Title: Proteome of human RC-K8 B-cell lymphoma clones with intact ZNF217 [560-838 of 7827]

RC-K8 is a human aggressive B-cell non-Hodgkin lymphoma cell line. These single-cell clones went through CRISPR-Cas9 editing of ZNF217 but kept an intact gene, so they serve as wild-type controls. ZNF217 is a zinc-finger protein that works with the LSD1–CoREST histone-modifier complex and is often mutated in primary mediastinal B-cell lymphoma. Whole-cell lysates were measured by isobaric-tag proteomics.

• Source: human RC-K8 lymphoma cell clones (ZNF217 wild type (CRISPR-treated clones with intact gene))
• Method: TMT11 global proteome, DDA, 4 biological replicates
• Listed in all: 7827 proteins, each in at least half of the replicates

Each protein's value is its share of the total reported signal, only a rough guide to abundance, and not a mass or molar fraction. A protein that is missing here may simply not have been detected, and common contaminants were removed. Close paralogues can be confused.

Rank,Symbol,Description,Share (%)
560,EIF5,Eukaryotic translation initiation factor 5,0.038
561,LSS,Lanosterol synthase,0.038
562,RRS1,Ribosome biogenesis regulatory protein homolog,0.038
563,UNC45A,Protein unc-45 homolog A,0.038
564,VRK1,Serine/threonine-protein kinase VRK1,0.038
565,TNPO1,Transportin-1,0.038
566,PBRM1,Protein polybromo-1,0.038
567,LMNB2,Lamin-B2,0.038
568,ETFB,Electron transfer flavoprotein subunit beta,0.038
569,EIF3H,Eukaryotic translation initiation factor 3 subunit H,0.038
570,STAU1,Double-stranded RNA-binding protein Staufen homolog 1,0.038
571,STAT1,Signal transducer and activator of transcription 1-alpha/beta,0.038
572,EIF3C/EIF3CL,Eukaryotic translation initiation factor 3 subunit C,0.038
573,EIF4B,Eukaryotic translation initiation factor 4B,0.038
574,BIRC6,Dual E2 ubiquitin-conjugating enzyme/E3 ubiquitin-protein ligase BIRC6,0.038
575,DHX29,ATP-dependent RNA helicase DHX29,0.038
576,SYMPK,Symplekin,0.038
577,LYAR,Cell growth-regulating nucleolar protein,0.037
578,SNW1,SNW domain-containing protein 1,0.037
579,LRBA,Lipopolysaccharide-responsive and beige-like anchor protein,0.037
580,UBA2,SUMO-activating enzyme subunit 2,0.037
581,CDK11B,Cyclin-dependent kinase 11B,0.037
582,VPS4A,Vacuolar protein sorting-associated protein 4A,0.037
583,XRN1,5'-3' exoribonuclease 1,0.037
584,ARHGAP25,Rho GTPase-activating protein 25,0.037
585,SMARCC1,SWI/SNF complex subunit SMARCC1,0.037
586,PPID,Peptidyl-prolyl cis-trans isomerase D,0.037
587,MAT2A,S-adenosylmethionine synthase isoform type-2,0.037
588,NDC80,Kinetochore protein NDC80 homolog,0.037
589,NCOR2,Nuclear receptor corepressor 2,0.037
590,GLG1,Golgi apparatus protein 1,0.037
591,CYRIB,CYFIP-related Rac1 interactor B,0.037
592,SLC25A6,ADP/ATP translocase 3,0.037
593,GTPBP4,GTP-binding protein 4,0.037
594,RPAP3,RNA polymerase II-associated protein 3,0.037
595,PAK2,Serine/threonine-protein kinase PAK 2,0.037
596,IARS2,"Isoleucine--tRNA ligase, mitochondrial",0.037
597,SYNE2,Nesprin-2,0.037
598,POLR1A,DNA-directed RNA polymerase I subunit RPA1,0.037
599,SYNRG,Synergin gamma,0.037
600,NMT1,Glycylpeptide N-tetradecanoyltransferase 1,0.037
601,MYO1C,Unconventional myosin-Ic,0.037
602,PARP4,Protein mono-ADP-ribosyltransferase PARP4,0.037
603,UBE2L3,Ubiquitin-conjugating enzyme E2 L3,0.037
604,SUGT1,Protein SGT1 homolog,0.037
605,SUPT5H,Transcription elongation factor SPT5,0.037
606,DDX23,Probable ATP-dependent RNA helicase DDX23,0.037
607,STRAP,Serine-threonine kinase receptor-associated protein,0.036
608,DIS3,Exosome complex exonuclease RRP44,0.036
609,SRP72,Signal recognition particle subunit SRP72,0.036
610,GPHN,Gephyrin,0.036
611,RNF20,E3 ubiquitin-protein ligase BRE1A,0.036
612,RBM26,RNA-binding protein 26,0.036
613,DHX30,ATP-dependent RNA helicase DHX30,0.036
614,TPT1,Translationally-controlled tumor protein,0.036
615,CPNE1,Copine-1,0.036
616,NUP98,Nuclear pore complex protein Nup98-Nup96,0.036
617,TALDO1,Transaldolase,0.036
618,CORO7,Coronin-7,0.036
619,RPL6,Large ribosomal subunit protein eL6,0.036
620,DENND4A,C-myc promoter-binding protein,0.036
621,VDAC1,Non-selective voltage-gated ion channel VDAC1,0.036
622,MTA2,Metastasis-associated protein MTA2,0.036
623,PFN1,Profilin-1,0.036
624,PITRM1,"Presequence protease, mitochondrial",0.036
625,HMMR,Hyaluronan mediated motility receptor,0.036
626,DNAJB11,DnaJ homolog subfamily B member 11,0.036
627,DBT,"Lipoamide acyltransferase component of branched-chain alpha-keto acid dehydrogenase complex, mitochondrial",0.036
628,ADH5,Alcohol dehydrogenase class-3,0.036
629,AIMP1,Aminoacyl tRNA synthase complex-interacting multifunctional protein 1,0.036
630,TXNRD1,"Thioredoxin reductase 1, cytoplasmic",0.036
631,RRP12,RRP12-like protein,0.036
632,DYNC1LI1,Cytoplasmic dynein 1 light intermediate chain 1,0.036
633,WAPL,Wings apart-like protein homolog,0.036
634,GOT1,"Aspartate aminotransferase, cytoplasmic",0.036
635,NOP14,Nucleolar protein 14,0.036
636,RAVER1,Ribonucleoprotein PTB-binding 1,0.036
637,DDX19A,ATP-dependent RNA helicase DDX19A,0.036
638,UBR5,E3 ubiquitin-protein ligase UBR5,0.036
639,ACSL4,Long-chain-fatty-acid--CoA ligase 4,0.036
640,TRIM28,Transcription intermediary factor 1-beta,0.036
641,MRE11,Double-strand break repair protein MRE11,0.036
642,CUL4A,Cullin-4A,0.035
643,DPP3,Dipeptidyl peptidase 3,0.035
644,PRKCSH,Glucosidase 2 subunit beta,0.035
645,SF1,Splicing factor 1,0.035
646,GOLGA4,Golgin subfamily A member 4,0.035
647,DLGAP5,Disks large-associated protein 5,0.035
648,PSMC6,26S proteasome regulatory subunit 10B,0.035
649,TTLL12,Tubulin--tyrosine ligase-like protein 12,0.035
650,NAMPT,Nicotinamide phosphoribosyltransferase,0.035
651,HSD17B10,3-hydroxyacyl-CoA dehydrogenase type-2,0.035
652,RUVBL2,RuvB-like 2,0.035
653,ABCF2,ATP-binding cassette sub-family F member 2,0.035
654,GNL3,Guanine nucleotide-binding protein-like 3,0.035
655,VBP1,Prefoldin subunit 3,0.035
656,GRHPR,Glyoxylate reductase/hydroxypyruvate reductase,0.035
657,SEC16A,Protein transport protein sec16,0.035
658,RFTN1,Raftlin,0.035
659,PUF60,Poly(U)-binding-splicing factor PUF60,0.035
660,RPL7A,Large ribosomal subunit protein eL8,0.035
661,ROCK1,Rho-associated protein kinase 1,0.035
662,USP9X,Ubiquitin carboxyl-terminal hydrolase 9X,0.035
663,DDX18,ATP-dependent RNA helicase DDX18,0.035
664,STK10,Serine/threonine-protein kinase 10,0.035
665,AFDN,Afadin,0.035
666,DHX38,Pre-mRNA-splicing factor ATP-dependent RNA helicase PRP16,0.035
667,USP15,Ubiquitin carboxyl-terminal hydrolase 15,0.035
668,SP100,Nuclear autoantigen Sp-100,0.035
669,VCPIP1,Deubiquitinating protein VCPIP1,0.035
670,NFATC2,"Nuclear factor of activated T-cells, cytoplasmic 2",0.035
671,U2AF2,Splicing factor U2AF 65 kDa subunit,0.035
672,RAB10,Ras-related protein Rab-10,0.035
673,PLAA,Phospholipase A-2-activating protein,0.034
674,FARSB,Phenylalanine--tRNA ligase beta subunit,0.034
675,ARHGDIA,Rho GDP-dissociation inhibitor 1,0.034
676,AFG2A,ATPase family gene 2 protein homolog A,0.034
677,RPL13A,Large ribosomal subunit protein uL13,0.034
678,KHDRBS1,"KH domain-containing, RNA-binding, signal transduction-associated protein 1",0.034
679,ACOT9,"Acyl-coenzyme A thioesterase 9, mitochondrial",0.034
680,POR,NADPH--cytochrome P450 reductase,0.034
681,ZNF598,E3 ubiquitin-protein ligase ZNF598,0.034
682,SPCS2,Signal peptidase complex subunit 2,0.034
683,CCDC88B,Coiled-coil domain-containing protein 88B,0.034
684,PSMC5,26S proteasome regulatory subunit 8,0.034
685,PLIN3,Perilipin-3,0.034
686,ALDH9A1,4-trimethylaminobutyraldehyde dehydrogenase,0.034
687,P4HA1,Prolyl 4-hydroxylase subunit alpha-1,0.034
688,FEN1,Flap endonuclease 1,0.034
689,ATAD2,ATPase family AAA domain-containing protein 2,0.034
690,SEPTIN11,Septin-11,0.034
691,ZYX,Zyxin,0.034
692,WBP11,WW domain-binding protein 11,0.034
693,LRRFIP1,Leucine-rich repeat flightless-interacting protein 1,0.034
694,PSAP,Prosaposin,0.034
695,SLK,STE20-like serine/threonine-protein kinase,0.034
696,NPM1,Nucleophosmin,0.033
697,ARHGEF1,Rho guanine nucleotide exchange factor 1,0.033
698,CLIP2,CAP-Gly domain-containing linker protein 2,0.033
699,HERC1,Probable E3 ubiquitin-protein ligase HERC1,0.033
700,PRRC2B,Protein PRRC2B,0.033
701,CMPK1,UMP-CMP kinase,0.033
702,CHMP4B,Charged multivesicular body protein 4b,0.033
703,SAMHD1,Deoxynucleoside triphosphate triphosphohydrolase SAMHD1,0.033
704,GSPT1,Eukaryotic peptide chain release factor GTP-binding subunit ERF3A,0.033
705,PPP5C,Serine/threonine-protein phosphatase 5,0.033
706,DDX6,Probable ATP-dependent RNA helicase DDX6,0.033
707,CSK,Tyrosine-protein kinase CSK,0.033
708,PYGB,"Glycogen phosphorylase, brain form",0.033
709,CEP170,Centrosomal protein of 170 kDa,0.033
710,IRF4,Interferon regulatory factor 4,0.033
711,G6PD,Glucose-6-phosphate 1-dehydrogenase,0.033
712,RPS7,Small ribosomal subunit protein eS7,0.033
713,BCLAF1,Bcl-2-associated transcription factor 1,0.033
714,NCOR1,Nuclear receptor corepressor 1,0.033
715,RPL10,Large ribosomal subunit protein uL16,0.033
716,LMO7,LIM domain only protein 7,0.033
717,COX5A,"Cytochrome c oxidase subunit 5A, mitochondrial",0.033
718,CLIC4,Chloride intracellular channel protein 4,0.033
719,EEF1B2,Elongation factor 1-beta,0.033
720,BLMH,Bleomycin hydrolase,0.033
721,RPL10A,Large ribosomal subunit protein uL1,0.033
722,ACIN1,Apoptotic chromatin condensation inducer in the nucleus,0.033
723,EIF3J,Eukaryotic translation initiation factor 3 subunit J,0.033
724,RPA1,Replication protein A 70 kDa DNA-binding subunit,0.033
725,SF3B3,Splicing factor 3B subunit 3,0.033
726,SDHA,"Succinate dehydrogenase [ubiquinone] flavoprotein subunit, mitochondrial",0.032
727,RFC4,Replication factor C subunit 4,0.032
728,HINT1,Adenosine 5'-monophosphoramidase HINT1,0.032
729,STAT5A,Signal transducer and activator of transcription 5A,0.032
730,ZC3H15,Zinc finger CCCH domain-containing protein 15,0.032
731,HELLS,Lymphoid-specific helicase,0.032
732,SLC25A5,ADP/ATP translocase 2,0.032
733,SEPTIN7,Septin-7,0.032
734,PSMD6,26S proteasome non-ATPase regulatory subunit 6,0.032
735,PITPNB,Phosphatidylinositol transfer protein beta isoform,0.032
736,DNAJC13,DnaJ homolog subfamily C member 13,0.032
737,MTDH,Protein LYRIC,0.032
738,PHGDH,D-3-phosphoglycerate dehydrogenase,0.032
739,WDR33,pre-mRNA 3' end processing protein WDR33,0.032
740,MRPL15,Large ribosomal subunit protein uL15m,0.032
741,PDS5B,Sister chromatid cohesion protein PDS5 homolog B,0.032
742,HDGF,Hepatoma-derived growth factor,0.032
743,LTA4H,Leukotriene A-4 hydrolase,0.032
744,RPL23A,Large ribosomal subunit protein uL23,0.032
745,SF3A3,Splicing factor 3A subunit 3,0.032
746,STRBP,Spermatid perinuclear RNA-binding protein,0.032
747,PHIP,PH-interacting protein,0.032
748,PSMD12,26S proteasome non-ATPase regulatory subunit 12,0.032
749,RAE1,mRNA export factor RAE1,0.032
750,SLTM,SAFB-like transcription modulator,0.032
751,EIF3L,Eukaryotic translation initiation factor 3 subunit L,0.032
752,ELOA,Elongin-A,0.032
753,RPS2,Small ribosomal subunit protein uS5,0.032
754,H1-4/H1-3,Histone H1.4,0.032
755,RPL8,Large ribosomal subunit protein uL2,0.032
756,UAP1L1,UDP-N-acetylhexosamine pyrophosphorylase-like protein 1,0.032
757,MCCC2,"Methylcrotonoyl-CoA carboxylase beta chain, mitochondrial",0.032
758,GLUD1/GLUD2,"Glutamate dehydrogenase 1, mitochondrial",0.032
759,AP2A1,AP-2 complex subunit alpha-1,0.032
760,ATOX1,Copper transport protein ATOX1,0.032
761,ATP2B1,Plasma membrane calcium-transporting ATPase 1,0.032
762,PTK2B,Protein-tyrosine kinase 2-beta,0.032
763,DCAF1,DDB1- and CUL4-associated factor 1,0.032
764,LIG3,DNA ligase 3,0.032
765,UBR7,Putative E3 ubiquitin-protein ligase UBR7,0.032
766,ERAP2,Endoplasmic reticulum aminopeptidase 2,0.032
767,MMUT,"Methylmalonyl-CoA mutase, mitochondrial",0.032
768,THRAP3,Thyroid hormone receptor-associated protein 3,0.032
769,DDX10,Probable ATP-dependent RNA helicase DDX10,0.032
770,RAD21,Double-strand-break repair protein rad21 homolog,0.031
771,GOLGA2,Golgin subfamily A member 2,0.031
772,CHAF1A,Chromatin assembly factor 1 subunit A,0.031
773,WRN,Bifunctional 3'-5' exonuclease/ATP-dependent helicase WRN,0.031
774,NIT2,Omega-amidase NIT2,0.031
775,SEC31A,Protein transport protein Sec31A,0.031
776,PRP4K,Serine/threonine-protein kinase PRP4 homolog,0.031
777,MYBBP1A,Myb-binding protein 1A,0.031
778,KIF15,Kinesin-like protein KIF15,0.031
779,SAE1,SUMO-activating enzyme subunit 1,0.031
780,AGK,"Acylglycerol kinase, mitochondrial",0.031
781,DCTN2,Dynactin subunit 2,0.031
782,NIFK,MKI67 FHA domain-interacting nucleolar phosphoprotein,0.031
783,USP19,Ubiquitin carboxyl-terminal hydrolase 19,0.031
784,MACROH2A1,Core histone macro-H2A.1,0.031
785,FAM120A,Constitutive coactivator of PPAR-gamma-like protein 1,0.031
786,SUGP2,SURP and G-patch domain-containing protein 2,0.031
787,CDCA2,Cell division cycle-associated protein 2,0.031
788,ENSA,Alpha-endosulfine,0.031
789,NUCB2,Nucleobindin-2,0.031
790,BUB1B,Mitotic checkpoint serine/threonine-protein kinase BUB1 beta,0.031
791,NIBAN1,Protein Niban 1,0.031
792,ANXA11,Annexin A11,0.031
793,RBM10,RNA-binding protein 10,0.031
794,GBF1,Golgi-specific brefeldin A-resistance guanine nucleotide exchange factor 1,0.031
795,DENND4C,DENN domain-containing protein 4C,0.031
796,CAPN1,Calpain-1 catalytic subunit,0.031
797,ANXA5,Annexin A5,0.031
798,LRRC47,Leucine-rich repeat-containing protein 47,0.031
799,ARPC3,Actin-related protein 2/3 complex subunit 3,0.031
800,PCNA,Proliferating cell nuclear antigen,0.031
801,SEPTIN9,Septin-9,0.031
802,CR2,Complement receptor type 2,0.031
803,EPS15L1,Epidermal growth factor receptor substrate 15-like 1,0.031
804,HADH,"Hydroxyacyl-coenzyme A dehydrogenase, mitochondrial",0.031
805,PRRC2A,Protein PRRC2A,0.031
806,TACC1,Transforming acidic coiled-coil-containing protein 1,0.031
807,RBM25,RNA-binding protein 25,0.031
808,CUL3,Cullin-3,0.03
809,SETD2,Histone-lysine N-methyltransferase SETD2,0.03
810,PRMT1,Protein arginine N-methyltransferase 1,0.03
811,SMC6,Structural maintenance of chromosomes protein 6,0.03
812,SCRIB,Protein scribble homolog,0.03
813,PSMA7,Proteasome subunit alpha type-7,0.03
814,ARID1A,AT-rich interactive domain-containing protein 1A,0.03
815,COG2,Conserved oligomeric Golgi complex subunit 2,0.03
816,RBM39,RNA-binding protein 39,0.03
817,MRPS27,Small ribosomal subunit protein mS27,0.03
818,GBE1,"1,4-alpha-glucan-branching enzyme",0.03
819,EFL1,Elongation factor-like GTPase 1,0.03
820,RPS17,Small ribosomal subunit protein eS17,0.03
821,LMAN2,Vesicular integral-membrane protein VIP36,0.03
822,OXCT1,"Succinyl-CoA:3-ketoacid coenzyme A transferase 1, mitochondrial",0.03
823,SUGP1,SURP and G-patch domain-containing protein 1,0.03
824,ZC3H11A,Zinc finger CCCH domain-containing protein 11A,0.03
825,ITSN2,Intersectin-2,0.03
826,HIBADH,"3-hydroxyisobutyrate dehydrogenase, mitochondrial",0.03
827,EIF3G,Eukaryotic translation initiation factor 3 subunit G,0.03
828,MGA,MAX gene-associated protein,0.03
829,NUCB1,Nucleobindin-1,0.03
830,GPRIN1,G protein-regulated inducer of neurite outgrowth 1,0.03
831,TNPO3,Transportin-3,0.03
832,PPP2R2A,Serine/threonine-protein phosphatase 2A 55 kDa regulatory subunit B alpha isoform,0.03
833,EIF1AX,"Eukaryotic translation initiation factor 1A, X-chromosomal",0.03
834,TPM4,Tropomyosin alpha-4 chain,0.03
835,ATRX,Transcriptional regulator ATRX,0.03
836,MAP3K4,Mitogen-activated protein kinase kinase kinase 4,0.03
837,RAB7A,Ras-related protein Rab-7a,0.03
838,ARFGAP3,ADP-ribosylation factor GTPase-activating protein 3,0.03